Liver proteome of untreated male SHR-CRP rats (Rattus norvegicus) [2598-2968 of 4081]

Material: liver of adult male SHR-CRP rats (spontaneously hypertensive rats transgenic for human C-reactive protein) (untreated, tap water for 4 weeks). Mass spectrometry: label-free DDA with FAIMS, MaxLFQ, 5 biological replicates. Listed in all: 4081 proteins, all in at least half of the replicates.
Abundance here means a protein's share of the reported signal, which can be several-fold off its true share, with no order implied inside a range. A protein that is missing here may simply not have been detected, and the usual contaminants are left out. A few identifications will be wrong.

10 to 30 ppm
A0A0G2K8D6; Aacs; Aasdhppt; Abcb10; Abhd16a; Adssl1; Aif1; Aifm2; Akap9; Akt2; Aldh1a3; Amfr; Anp32e; Anxa7; Arfgap3; Arhgap17; Arhgef10l; Arhgef12; Arih1; Armc10; Armt1; Arsa; Aspa; Atp2b1; Atp6v0a1; Atxn2; Bcam.
Bcl2l13; Bdh2; Bles03; Bnip1; Brcc3; C1h11orf58; C1qc; C2; C4bpa; C8a; Ca5a; Ca8; Camk1; Casp3; Cavin1; Cd2ap; Cd302; Cdh1; Celf1; Cgnl1; Chid1; Chkb; Chmp3; Chn2; Chtop; Ciao1; Ciao3.
Clec2d11/Ocil/Clec2d6/…; Clpb; Cmc2; Cmc4; Col14a1; Col4a2; Commd10; Commd9; Copz2; Coro7; Cpn2; Cpne1; Crkl; Csnk1d; Cstf1; Ctps2; Ctsf; Cul5; Cygb; Cyp20a1; Cyp2b2; Cyp4b1; Cyrib; D3ZQR5; Dap3; Ddx23; Ddx39a.
Dhrs13; Dhx29; Dis3l2; Dnajb1; Dnajb2; Dnajc13; Dnajc5; Dpp9; Dpt; Drg1; Drg2; Dsc2; Dst; Dtd2; Dus3l; Dync1li2; Ece1; Efl1; Eif1a; Eif2b4; Elac2; Epb41l5; Epb42; Erc1; Ergic3; Erlec1; Ermp1.
Esrp2; Esyt2; Exosc7; F7F163; Fads6; Faf1; Fam107b; Fam114a2; Fam234a; Fam96a; Fcho2; Fkbp15; Fkbp5; Flad1; Foxred1; Fubp3; Fxr2; Fxyd1; Gaa; Gapvd1; Gar1; Ggact; Gimd1; Gna11; Golga3; Golim4; Gopc.
Gpx3; Grsf1; Gsk3b; Gstm5; Gtf2i; Gtf3c1; Gzma; Hax1; Hbq1; Hbs1l; Hdgfl2; Hdhd5; Hmcn1; Hmgb2; Hnrnpdl; Hspa1b/Hspa1a; Htatip2; Ifi47; Ifih1; Igbp1; Ilf2; Ilf3; Impa2; Impact; Inpp1; Irf3; Isca2.
Itgav; Jchain; Kpna5; Krt19; Lamtor3; Lgals1; Lgals3bp; Lgalsl; Lig3; Lims2; Lin28b; Lmnb2; LOC100361052; Lratd2; Lrrc57; Lsr; Luc7l3; M0R6W5; M0RCH8; Magoh; Mblac2; Mcpt1; Mipep; Mmgt1; Mocs2; Mon2; Mpi.
Mrpl1; Mrpl14; Mrpl18; Mrpl2; Mrpl3; Mrpl38; Mrpl4; Mrpl49; Mrps23; Mrps26; Mrps33; Mrps34; Mrps35; Msr1; Mta2; Mtr; Myo1e; Myo6; N4bp2l2; Napsa; Nbas; Ndufaf4; Ndufaf6; Ndufaf7; Necap1; Nfia; Nfic.
Nfu1; Niban2; Nop16; Nrdc; Nt5c3a; Nub1; Nudt14; Nudt4; Nup155; Nup62; Nup85; Nup93; Osbpl11; Osbpl9; Osgep; Otulin; Oxsr1; Pafah1b3; Parp3; Parvb; Pdcd10; Pde12; Pef1; Pex19; Pex7; Phf5a; Phka1.
Phkb; Pi4k2a; Pik3ap1; Plbd2; Pmvk; Pofut1; Poldip3; Ppfibp2; Ppme1; Ppp2r5d; Ppp4c; Prune1; Psip1; Pspc1; Ptbp3; Ptpmt1; Rab38; Rab3gap1; Rab3gap2; Rabep1; Rabl3; Rap1gds1; Rbms1; Rdh13; Reep3; Rfc2; Rhog.
Rhot2; Rlc-a; Rnf213; Rps6kb1; Rras2; Rsl1d1; Rtn4ip1; Rwdd1; Rxra; Sat2; Scarb1; Sdf4; Sec24b; Seh1l; Septin4; Serinc1; Serpina10; Sf3b5; Skic2; Slc22a1; Slc25a46; Slc26a11; Slc2a9; Slc30a9; Slc33a1; Slc6a12; Slco2b1.
Smarcb1; Smpd2; Snrpc; Snw1; Snx9; Son; Spryd7; Srp19; Srrm1; Srrm2; Srsf10; Ssrp1; Stab1; Stab2; Stard4; Stard5; Stim1; Stk24; Stk3; Stx7; Stxbp2; Sugct; Sumf2; Tamm41; Tat; Tatdn1; Tbcd.
Tbl1xr1; Tbrg4; Tcerg1; Tex264; Thbs1; Tial1; Timm23; Tmem106b; Tmem82; Tmx3; Tomm34; Tor1a; Tor1aip1; Tp53rkb; Tram1; Trappc11; Trappc12; Trim14; Trmt1l; Tsg101; Tsr2; Ttll5; Txndc12; Tysnd1; Uap1; Uba7; Ubl5.
Ubqln2; Ubqln4; Uqcc2; Uqcc4; Usp24; Vill; Vps16; Vps25; Vps35l; Vta1; Vti1a; Washc1; Washc2; Wdr11; Xpnpep3; Xrn2; Yipf4; Zc3hav1; Zfp207; Zranb2.